# Caenorhabditis elegans NucleOLar protein (nol-5) [O45012]

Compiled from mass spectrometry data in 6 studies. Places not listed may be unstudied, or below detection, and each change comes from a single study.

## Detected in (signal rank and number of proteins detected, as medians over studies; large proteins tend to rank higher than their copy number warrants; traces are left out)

* germline | #120 of 720 (1 study)
* whole body | #400 of 4900 (4 studies, 130 to 540)
* larva | #340 of 3300 (1 study)
* whole body (Caenorhabditis elegans with Salmonella enterica) | #130 of 320 (1 study)
* dauer larva | #420 of 3100 (1 study)

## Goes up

* whole adult Caenorhabditis elegans worms fed E. coli HT115; ncl-1 RNAi vs control RNAi at adult day 2: 1.5× (n=5)
* whole adult Caenorhabditis elegans worms fed E. coli HT115; ncl-1 RNAi vs control RNAi at adult day 6: 2× (n=5)
* whole adult Caenorhabditis elegans worms fed E. coli HT115; ncl-1 RNAi vs control RNAi at adult day 12: 2.9× (n=5)

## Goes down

* whole adult C. elegans worms; day 5 vs day 1 of adulthood, wild type: 1.8× (n=4)
* whole adult C. elegans worms; daf-2(e1370) vs wild type, both at day 15 of adulthood: 2.3× (n=4)
* whole adult Caenorhabditis elegans worms fed E. coli HT115; adult day 12 vs adult day 2, both control RNAi: 1.9× (n=5)